== Meiosis protein mei2 (mei2), Schizosaccharomyces pombe [P08965] ==

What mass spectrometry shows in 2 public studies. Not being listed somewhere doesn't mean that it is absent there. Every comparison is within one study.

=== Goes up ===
- fission yeast p41-nmt1:slp1 cells grown in EMM | thiamine (3 h, slp1 repression) vs no thiamine (3 h) | quantified only in 3 h thiamine (n=4)
- fission yeast p41-nmt1:slp1 cells grown in EMM | thiamine (4 h, slp1 repression) vs 0 h | 3.6-fold (n=4)
- fission yeast p41-nmt1:slp1 cells grown in EMM | thiamine (5 h, slp1 repression) vs 0 h | 4.5-fold (n=4)
- fission yeast p41-nmt1:slp1 cells grown in EMM | thiamine (6 h, slp1 repression) vs 0 h | 5.2-fold (n=4)
- Schizosaccharomyces pombe whole-cell lysates | phosphate-free medium for 4 h vs before starvation | 1.6-fold
- Schizosaccharomyces pombe whole-cell lysates | phosphate-free medium for 8 h vs before starvation | 2.6-fold
- Schizosaccharomyces pombe whole-cell lysates | phosphate-free medium for 12 h vs before starvation | 2.7-fold
- Schizosaccharomyces pombe whole-cell lysates | phosphate-free medium for 24 h vs before starvation | 1.8-fold